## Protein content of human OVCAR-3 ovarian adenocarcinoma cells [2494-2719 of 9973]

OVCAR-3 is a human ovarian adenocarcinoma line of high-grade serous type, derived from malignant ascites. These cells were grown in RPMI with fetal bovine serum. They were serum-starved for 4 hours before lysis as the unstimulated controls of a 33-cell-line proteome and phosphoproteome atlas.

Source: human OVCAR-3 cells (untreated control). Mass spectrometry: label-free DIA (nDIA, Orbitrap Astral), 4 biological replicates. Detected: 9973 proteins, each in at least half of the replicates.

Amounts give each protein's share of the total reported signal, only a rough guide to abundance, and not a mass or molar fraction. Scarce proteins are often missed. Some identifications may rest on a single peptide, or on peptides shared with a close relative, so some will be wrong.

Gene,Accession,Protein name,Share (ppm)
ATP5MJ,P56378,"ATP synthase F(0) complex subunit j, mitochondrial",58
STXBP3,O00186,Syntaxin-binding protein 3,58
ARMC1,Q9NVT9,Armadillo repeat-containing protein 1,58
SKIC8,Q9GZS3,Superkiller complex protein 8,58
COX7A2L,O14548,"Cytochrome c oxidase subunit 7A2-like, mitochondrial",58
IKBIP,Q70UQ0,Inhibitor of nuclear factor kappa-B kinase-interacting protein,58
PRKRA,O75569,Interferon-inducible double-stranded RNA-dependent protein kinase activator A,58
POLR2C,P19387,DNA-directed RNA polymerase II subunit RPB3,58
PGM3,O95394,Phosphoacetylglucosamine mutase,58
UBE3C,Q15386,Ubiquitin-protein ligase E3C,58
ZNF638,Q14966,Zinc finger protein 638,57
NDUFAF2,Q8N183,NADH dehydrogenase [ubiquinone] 1 alpha subcomplex assembly factor 2,57
LSM1,O15116,U6 snRNA-associated Sm-like protein LSm1,57
RNF20,Q5VTR2,E3 ubiquitin-protein ligase BRE1A,57
HTATIP2,Q9BUP3,Protein HTATIP2,57
GNA13,Q14344,Guanine nucleotide-binding protein subunit alpha-13,57
ATXN7L3B,Q96GX2,Ataxin-7-like protein 3B,57
MVK,Q03426,Mevalonate kinase,57
EXOSC3,Q9NQT5,Exosome complex component RRP40,57
KDM3B,Q7LBC6,Lysine-specific demethylase 3B,57
SCAF4,O95104,SR-related and CTD-associated factor 4,57
POP4,O95707,Ribonuclease P protein subunit p29,57
UNC119B,A6NIH7,Protein unc-119 homolog B,57
PPIF,P30405,"Peptidyl-prolyl cis-trans isomerase F, mitochondrial",57
WASF2,Q9Y6W5,Actin-binding protein WASF2,57
LTV1,Q96GA3,Protein LTV1 homolog,57
DLG1,Q12959,Disks large homolog 1,57
EBF2,Q9HAK2,Transcription factor COE2,57
SHTN1,A0MZ66,Shootin-1,57
RBM22,Q9NW64,Pre-mRNA-splicing factor RBM22,57
EED,O75530,Polycomb protein EED,57
NOP53,Q9NZM5,Ribosome biogenesis protein NOP53,57
SCO1,O75880,"Protein SCO1 homolog, mitochondrial",57
USP8,P40818,Ubiquitin carboxyl-terminal hydrolase 8,57
PAM16,Q9Y3D7,Mitochondrial import inner membrane translocase subunit TIM16,57
TIMM23,O14925,Mitochondrial import inner membrane translocase subunit Tim23,57
ACTBL2,Q562R1,Beta-actin-like protein 2,57
HBS1L,Q9Y450,HBS1-like protein,57
ARMC8,Q8IUR7,Armadillo repeat-containing protein 8,57
CAMK2D,Q13557,Calcium/calmodulin-dependent protein kinase type II subunit delta,57
FTH1,P02794,Ferritin heavy chain,57
SRPRA,P08240,Signal recognition particle receptor subunit alpha,57
EPCAM,P16422,Epithelial cell adhesion molecule,57
SNTB2,Q13425,Beta-2-syntrophin,57
USP9X,Q93008,Ubiquitin carboxyl-terminal hydrolase 9X,57
CPSF2,Q9P2I0,Cleavage and polyadenylation specificity factor subunit 2,56
FAM133B,Q5BKY9,Protein FAM133B,56
HECTD4,Q9Y4D8,Probable E3 ubiquitin-protein ligase HECTD4,56
TKFC,Q3LXA3,Triokinase/FMN cyclase,56
DENND10P1,Q6NSW5,Putative DENN domain-containing protein 10 B,56
MRPS17,Q9Y2R5,Small ribosomal subunit protein uS17m,56
GEMIN5,Q8TEQ6,Gem-associated protein 5,56
NFIB,O00712,Nuclear factor 1 B-type,56
ELP1,O95163,Elongator complex protein 1,56
RAD21,O60216,Double-strand-break repair protein rad21 homolog,56
CLPTM1L,Q96KA5,Lipid scramblase CLPTM1L,56
POLA1,P09884,DNA polymerase alpha catalytic subunit,56
ARHGEF2,Q92974,Rho guanine nucleotide exchange factor 2,56
PFN3,P60673,Profilin-3,56
COMMD10,Q9Y6G5,COMM domain-containing protein 10,56
SOAT1,P35610,Sterol O-acyltransferase 1,56
WDR46,O15213,WD repeat-containing protein 46,56
NOL11,Q9H8H0,Nucleolar protein 11,56
EIF1AX,P47813,"Eukaryotic translation initiation factor 1A, X-chromosomal",56
TBL2,Q9Y4P3,Transducin beta-like protein 2,56
UBL5,Q9BZL1,Ubiquitin-like protein 5,56
COX6A1,P12074,"Cytochrome c oxidase subunit 6A1, mitochondrial",56
COX17,Q14061,Cytochrome c oxidase copper chaperone,56
KDM2A,Q9Y2K7,Lysine-specific demethylase 2A,56
ZNF185,O15231,Zinc finger protein 185,56
THUMPD3,Q9BV44,tRNA (guanine(6)-N(2))-methyltransferase THUMP3,56
SUPT6H,Q7KZ85,Transcription elongation factor SPT6,56
L1CAM,P32004,Neural cell adhesion molecule L1,56
SPRYD4,Q8WW59,SPRY domain-containing protein 4,56
SNAP23,O00161,Synaptosomal-associated protein 23,56
NFU1,Q9UMS0,"NFU1 iron-sulfur cluster scaffold homolog, mitochondrial",56
TMEM214,Q6NUQ4,Transmembrane protein 214,56
PLS1,Q14651,Plastin-1,56
TUBB2B,Q9BVA1,Tubulin beta-2B chain,56
HSDL2,Q6YN16,Hydroxysteroid dehydrogenase-like protein 2,56
DDRGK1,Q96HY6,DDRGK domain-containing protein 1,56
DBR1,Q9UK59,Lariat debranching enzyme,55
CDK16,Q00536,Cyclin-dependent kinase 16,55
GPX8,Q8TED1,Probable glutathione peroxidase 8,55
ANKZF1,Q9H8Y5,tRNA endonuclease ANKZF1,55
TRIP12,Q14669,E3 ubiquitin-protein ligase TRIP12,55
ARHGDIB,P52566,Rho GDP-dissociation inhibitor 2,55
MEPCE,Q7L2J0,7SK snRNA methylphosphate capping enzyme,55
POFUT2,Q9Y2G5,GDP-fucose protein O-fucosyltransferase 2,55
SNAP29,O95721,Synaptosomal-associated protein 29,55
MAK16,Q9BXY0,Protein MAK16 homolog,55
LRRC57,Q8N9N7,Leucine-rich repeat-containing protein 57,55
CYP51A1,Q16850,Lanosterol 14-alpha demethylase,55
WDR26,Q9H7D7,WD repeat-containing protein 26,55
PYGL,P06737,"Glycogen phosphorylase, liver form",55
PSMB8,P28062,Proteasome subunit beta type-8,55
HEBP1,Q9NRV9,Heme-binding protein 1,55
KIFBP,Q96EK5,KIF-binding protein,55
PPIG,Q13427,Peptidyl-prolyl cis-trans isomerase G,55
IGF2R,P11717,Cation-independent mannose-6-phosphate receptor,55
LEMD2,Q8NC56,LEM domain-containing protein 2,55
CIAO1,O76071,Probable cytosolic iron-sulfur protein assembly protein CIAO1,55
PUS1,Q9Y606,Pseudouridylate synthase 1 homolog,55
NUP43,Q8NFH3,Nucleoporin Nup43,55
RABGGTB,P53611,Geranylgeranyl transferase type-2 subunit beta,55
MFF,Q9GZY8,Mitochondrial fission factor,55
ZNF598,Q86UK7,E3 ubiquitin-protein ligase ZNF598,55
POLD1,P28340,DNA polymerase delta catalytic subunit,55
EXOC3,O60645,Exocyst complex component 3,55
CNOT2,Q9NZN8,CCR4-NOT transcription complex subunit 2,55
ZW10,O43264,Centromere/kinetochore protein zw10 homolog,55
TTC4,O95801,Tetratricopeptide repeat protein 4,55
STAG2,Q8N3U4,Cohesin subunit SA-2,55
APP,P05067,Amyloid-beta precursor protein,55
RBM34,P42696,RNA-binding protein 34,55
NAA20,P61599,N-alpha-acetyltransferase 20,54
MDC1,Q14676,Mediator of DNA damage checkpoint protein 1,54
CTR9,Q6PD62,RNA polymerase-associated protein CTR9 homolog,54
GLUL,P15104,Glutamine synthetase,54
GTF3C4,Q9UKN8,General transcription factor 3C polypeptide 4,54
POFUT1,Q9H488,GDP-fucose protein O-fucosyltransferase 1,54
DIMT1,Q9UNQ2,Dimethyladenosine transferase,54
UBE4B,O95155,Ubiquitin conjugation factor E4 B,54
TRAF2,Q12933,TNF receptor-associated factor 2,54
SUCLA2,Q9P2R7,"Succinate--CoA ligase [ADP-forming] subunit beta, mitochondrial",54
NEMF,O60524,Ribosome quality control complex subunit NEMF,54
RUFY1,Q96T51,RUN and FYVE domain-containing protein 1,54
BLOC1S2,Q6QNY1,Biogenesis of lysosome-related organelles complex 1 subunit 2,54
CHUK,O15111,Inhibitor of nuclear factor kappa-B kinase subunit alpha,54
CDK5RAP3,Q96JB5,CDK5 regulatory subunit-associated protein 3,54
ACTR1B,P42025,Beta-centractin,54
LXN,Q9BS40,Latexin,54
PIK3C2A,O00443,Phosphatidylinositol 4-phosphate 3-kinase C2 domain-containing subunit alpha,54
TMEM14C,Q9P0S9,Transmembrane protein 14C,54
FNTA,P49354,Protein farnesyltransferase/geranylgeranyltransferase type-1 subunit alpha,54
NACC1,Q96RE7,Nucleus accumbens-associated protein 1,54
SEC13,P55735,Protein SEC13 homolog,54
MAP1LC3B2/MAP1LC3B,A6NCE7,Microtubule-associated protein 1 light chain 3 beta 2,54
GCA,P28676,Grancalcin,54
C1orf122,Q6ZSJ8,Uncharacterized protein C1orf122,54
AASDHPPT,Q9NRN7,L-aminoadipate-semialdehyde dehydrogenase-phosphopantetheinyl transferase,54
DYNC2H1,Q8NCM8,Cytoplasmic dynein 2 heavy chain 1,54
PWP1,Q13610,Periodic tryptophan protein 1 homolog,53
MAN2C1,Q9NTJ4,Alpha-mannosidase 2C1,53
APOO,Q9BUR5,MICOS complex subunit MIC26,53
SLC27A4,Q6P1M0,Long-chain fatty acid transport protein 4,53
MT-ND1,P03886,NADH-ubiquinone oxidoreductase chain 1,53
MANSC4,A6NHS7,MANSC domain-containing protein 4,53
NOSIP,Q9Y314,Nitric oxide synthase-interacting protein,53
ITPK1,Q13572,Inositol-tetrakisphosphate 1-kinase,53
ANO10,Q9NW15,Anoctamin-10,53
CD58,P19256,Lymphocyte function-associated antigen 3,53
PDCL3,Q9H2J4,Phosducin-like protein 3,53
RPS6KA3,P51812,Ribosomal protein S6 kinase alpha-3,53
LAMTOR4,Q0VGL1,Ragulator complex protein LAMTOR4,53
MGME1,Q9BQP7,Mitochondrial genome maintenance exonuclease 1,53
NUCKS1,Q9H1E3,Nuclear ubiquitous casein and cyclin-dependent kinase substrate 1,53
GCDH,Q92947,"Glutaryl-CoA dehydrogenase, mitochondrial",53
DIP2B,Q9P265,Disco-interacting protein 2 homolog B,53
ALDH5A1,P51649,"Succinate-semialdehyde dehydrogenase, mitochondrial",53
DHX29,Q7Z478,ATP-dependent RNA helicase DHX29,53
GHITM,Q9H3K2,Growth hormone-inducible transmembrane protein,53
RNF5,Q99942,E3 ubiquitin-protein ligase RNF5,53
TMEM97,Q5BJF2,Sigma intracellular receptor 2,53
NENF,Q9UMX5,Neudesin,53
CIAO2B,Q9Y3D0,Cytosolic iron-sulfur assembly component 2B,53
HEATR3,Q7Z4Q2,HEAT repeat-containing protein 3,53
THOP1,P52888,Thimet oligopeptidase,53
ACADSB,P45954,"Short/branched chain specific acyl-CoA dehydrogenase, mitochondrial",53
MCCC1,Q96RQ3,"Methylcrotonoyl-CoA carboxylase subunit alpha, mitochondrial",53
TOMM5,Q8N4H5,Mitochondrial import receptor subunit TOM5 homolog,53
SCAMP1,O15126,Secretory carrier-associated membrane protein 1,53
RALB,P11234,Ras-related protein Ral-B,53
GBA1,P04062,Lysosomal acid glucosylceramidase,53
CNOT10,Q9H9A5,CCR4-NOT transcription complex subunit 10,52
RDH14,Q9HBH5,Retinol dehydrogenase 14,52
GLA,P06280,Alpha-galactosidase A,52
EPS8L1,Q8TE68,Epidermal growth factor receptor kinase substrate 8-like protein 1,52
IFT25,Q9Y547,Intraflagellar transport protein 25 homolog,52
USP4,Q13107,Ubiquitin carboxyl-terminal hydrolase 4,52
DNAJC2,Q99543,DnaJ homolog subfamily C member 2,52
SAMD4B,Q5PRF9,Protein Smaug homolog 2,52
ACOT8,O14734,Acyl-coenzyme A thioesterase 8,52
PCYT1B,Q9Y5K3,Choline-phosphate cytidylyltransferase B,52
SYMPK,Q92797,Symplekin,52
PHAX,Q9H814,Phosphorylated adapter RNA export protein,52
CCDC51,Q96ER9,Mitochondrial potassium channel,52
THEM6,Q8WUY1,Protein THEM6,52
SDC4,P31431,Syndecan-4,52
ERGIC1,Q969X5,Endoplasmic reticulum-Golgi intermediate compartment protein 1,52
CORO1A,P31146,Coronin-1A,52
PTBP2,Q9UKA9,Polypyrimidine tract-binding protein 2,52
PALM,O75781,Paralemmin-1,52
PKN2,Q16513,Serine/threonine-protein kinase N2,52
MRPL24,Q96A35,Large ribosomal subunit protein uL24m,52
SPATS2L,Q9NUQ6,SPATS2-like protein,52
CHTF18,Q8WVB6,Chromosome transmission fidelity protein 18 homolog,52
TIGAR,Q9NQ88,"Fructose-2,6-bisphosphatase TIGAR",52
FMC1,Q96HJ9,Protein FMC1 homolog,52
MCMBP,Q9BTE3,Mini-chromosome maintenance complex-binding protein,52
SLC39A7,Q92504,Zinc transporter SLC39A7,52
DDX24,Q9GZR7,ATP-dependent RNA helicase DDX24,52
SNF8,Q96H20,Vacuolar-sorting protein SNF8,52
MRPL15,Q9P015,Large ribosomal subunit protein uL15m,52
KIF2C,Q99661,Kinesin-like protein KIF2C,52
GALNT7,Q86SF2,N-acetylgalactosaminyltransferase 7,52
GPHN,Q9NQX3,Gephyrin,52
AFAP1,Q8N556,Actin filament-associated protein 1,52
ZRANB2,O95218,Zinc finger Ran-binding domain-containing protein 2,52
CBFB,Q13951,Core-binding factor subunit beta,52
C8orf33,Q9H7E9,UPF0488 protein C8orf33,52
NF1,P21359,Neurofibromin,51
RBM27,Q9P2N5,RNA-binding protein 27,51
ATG4B,Q9Y4P1,Cysteine protease ATG4B,51
PRIM2,P49643,DNA primase large subunit,51
INPP5F,Q9Y2H2,Phosphatidylinositide phosphatase SAC2,51
DNTTIP2,Q5QJE6,Deoxynucleotidyltransferase terminal-interacting protein 2,51
ATP2B4,P23634,Plasma membrane calcium-transporting ATPase 4,51
CSNK2A2,P19784,Casein kinase II subunit alpha',51
ARMC10,Q8N2F6,Armadillo repeat-containing protein 10,51
ACSL6,Q9UKU0,Long-chain-fatty-acid--CoA ligase 6,51
EXOC2,Q96KP1,Exocyst complex component 2,51
ROCK2,O75116,Rho-associated protein kinase 2,51
COPS7B,Q9H9Q2,COP9 signalosome complex subunit 7b,51
COX6B1,P14854,Cytochrome c oxidase subunit 6B1,51
PDLIM2,Q96JY6,PDZ and LIM domain protein 2,51